A0A287PQV9 – Ribos_L4_asso_C domain-containing protein, Hordeum vulgare

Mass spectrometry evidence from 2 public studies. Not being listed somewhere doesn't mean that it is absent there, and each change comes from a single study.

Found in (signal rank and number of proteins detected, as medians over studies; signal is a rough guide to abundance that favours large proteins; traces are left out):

  shoot  rank 34 of 1800 (1 study)
  root  rank 39 of 1900 (1 study)
  root tip  rank 67 of 3900 (1 study)

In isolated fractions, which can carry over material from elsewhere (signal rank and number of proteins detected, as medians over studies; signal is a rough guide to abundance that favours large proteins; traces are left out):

  root tip, chromosomes  rank 140 of 3400 (1 study)